**HSD17B7 (Uncharacterized protein), Gallus gallus**

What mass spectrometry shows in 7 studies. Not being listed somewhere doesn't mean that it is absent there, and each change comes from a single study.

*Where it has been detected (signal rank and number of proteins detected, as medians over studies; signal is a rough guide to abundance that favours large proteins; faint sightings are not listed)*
DT40 cells; rank 1200 of 5100 (2 studies, 1200 to 1300)
chondrogenic micromass culture; rank 2100 of 5900 (1 study)
liver; rank 2200 of 5300 (1 study)
brain; rank 2600 of 6300 (1 study)
midbrain; rank 3000 of 5800 (1 study)

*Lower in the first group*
chondrogenic micromass cultures from chicken embryonic limb bud chondroprogenitor cells | day 15 vs day 1 of chondrogenic culture | 2.1-fold (n=3)

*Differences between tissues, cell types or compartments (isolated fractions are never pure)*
Gallus gallus embryo cells | migrasomes (collagen) vs cell body | 1.6-fold higher (n=3)